== Mus musculus Tcap (Telethonin) ==

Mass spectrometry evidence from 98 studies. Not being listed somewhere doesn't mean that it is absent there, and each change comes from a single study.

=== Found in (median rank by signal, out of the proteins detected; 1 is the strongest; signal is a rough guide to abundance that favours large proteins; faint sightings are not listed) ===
- soleus muscle: #200 of 2700 (9 studies, middle half 140 to 330)
- extensor digitorum longus muscle: #390 of 3400 (2 studies, 390 to 400)
- quadriceps muscle: #380 of 3100 (3 studies, 230 to 1200)
- tibialis anterior muscle: #300 of 1900 (4 studies, 270 to 320)
- triceps brachii muscle: #310 of 2000 (1 study)
- gastrocnemius muscle: #340 of 2300 (8 studies, middle half 290 to 370)
- flexor digitorum brevis muscle: #350 of 1700 (1 study)
- muscle-tendon junction: #520 of 3400 (1 study)
- skeletal muscle: #550 of 3200 (16 studies, middle half 350 to 780)
- muscle: #580 of 3500 (2 studies, 400 to 760)
- heart: #640 of 3600 (33 studies, middle half 500 to 830)
- skeletal muscle fibers: #420 of 1500 (3 studies, 140 to 490)
- left ventricle: #790 of 4700 (6 studies, 490 to 1800)
- cardiomyocytes: #560 of 1800 (3 studies, 560 to 1000)
- heart left ventricle: #780 of 3200 (6 studies, 670 to 1500)
- right ventricle: #970 of 4800 (4 studies, 440 to 2000)
- rectus femoris muscle: #820 of 2700 (1 study)
- left atrium: #1400 of 5300 (2 studies, 1100 to 1600)
- heart infarct border zone: #1100 of 2900 (1 study)
- right atrium: #1500 of 5500 (2 studies, 1200 to 1900)
- diaphragm: #1800 of 6100 (1 study)
- forepaw: #1000 of 1800 (1 study)
- tendon: #1800 of 3600 (1 study)
- brown adipose tissue: #2100 of 5200 (2 studies, 1600 to 2600)
- colon: #3000 of 4800 (1 study)
- thoracic aorta: #3900 of 7900 (1 study)
- lung: #5400 of 7900 (5 studies, 1900 to 5500)

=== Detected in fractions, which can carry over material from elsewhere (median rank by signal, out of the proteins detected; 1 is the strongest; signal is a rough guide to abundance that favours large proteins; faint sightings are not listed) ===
- heart, decellularized extracellular matrix: #65 of 2600 (1 study)
- skeletal muscle, insoluble fraction: #130 of 1800 (1 study)
- skeletal muscle, myofibrillar fraction: #290 of 1100 (1 study)

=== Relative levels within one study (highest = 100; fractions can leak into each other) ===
- left atrium 100, right atrium 92, left ventricle 45, right ventricle 34
- skeletal muscle 100, heart 68

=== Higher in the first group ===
- myofibrillar fraction of gastrocnemius muscle of male CD2F1 mice | C26 cancer cachexia vs saline-injected control | 2.1× (n=6)

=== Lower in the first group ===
- hearts of 26-day-old Bud23 fl/fl mice | Bud23 knockout (Mck-Cre) vs Cre-negative littermate control | 2.2× (n=3)
- heart tissue of mice | heterozygous Chchd10 mutant knock-in vs wild type | 1.8× (n=4)
- right ventricle of mice | Pkp2 conditional knockout vs control | 1.5× (n=5)

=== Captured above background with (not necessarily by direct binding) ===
- streptavidin pull-downs from quadriceps muscle of adult mice | titin-BioID knock-in vs wild type | 10× (n=3)

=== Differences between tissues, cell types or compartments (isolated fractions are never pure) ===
- heart tissue of mice | left atrium vs left ventricle | 2.2× higher (n=3)
- heart tissue of mice | right atrium vs right ventricle | 2.7× higher (n=3)
- soleus muscle of mice, dissected into parts | tendon vs central muscle | 6.8× lower (n=4)
- soleus muscle of mice, dissected into parts | tendon vs muscle-tendon junction | 6.2× lower (n=4)